Title: ATCAY, ATCAY kinesin light chain interacting caytaxin in Sus scrofa

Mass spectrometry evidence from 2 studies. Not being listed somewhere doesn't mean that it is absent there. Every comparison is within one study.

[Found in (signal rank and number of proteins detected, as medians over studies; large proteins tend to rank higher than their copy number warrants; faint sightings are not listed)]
  cerebral cortex	no. 1200 of 4600 (1 study)
  pituitary gland	no. 2400 of 6400 (1 study)
  caudate nucleus	no. 2500 of 5100 (1 study)